## Oreochromis niloticus Keratin 8 (krt8)

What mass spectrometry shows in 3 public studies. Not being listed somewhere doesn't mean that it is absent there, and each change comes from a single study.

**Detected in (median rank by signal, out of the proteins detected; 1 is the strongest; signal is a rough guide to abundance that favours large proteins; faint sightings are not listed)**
kidney | rank 6 of 1100 (1 study)
sperm | rank 120 of 2700 (1 study)

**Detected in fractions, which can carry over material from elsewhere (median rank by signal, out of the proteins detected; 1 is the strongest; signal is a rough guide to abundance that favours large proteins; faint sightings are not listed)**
scales, hot-water extracted gelatin | rank 17 of 300 (1 study)